== Hydroxy-CMPF ==

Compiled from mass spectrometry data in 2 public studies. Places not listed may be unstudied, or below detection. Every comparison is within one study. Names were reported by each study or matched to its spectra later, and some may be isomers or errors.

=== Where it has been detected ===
- blood serum (Homo sapiens) [2 studies]
- blood plasma (Homo sapiens) [2 studies]
- blood serum (Homo sapiens with Plasmodium falciparum) [1 study]